## PP_4308 (Transcriptional regulator, AsnC family) in Pseudomonas putida [Q88EZ2]

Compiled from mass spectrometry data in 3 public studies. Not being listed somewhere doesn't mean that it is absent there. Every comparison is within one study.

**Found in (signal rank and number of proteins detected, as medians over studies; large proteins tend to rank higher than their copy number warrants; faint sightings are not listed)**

• cultured cells [no. 1700 of 3700 (1 study)]

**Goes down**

• isoprenol vs no isoprenol, in Pseudomonas putida KT2440 strain HGL0496 cultured in M9 glucose medium: 2-fold (n=3)
• 24 h vs 8 h in deepwell plates, in Pseudomonas putida KT2440 engineered strain 2595: 1.5-fold (n=3)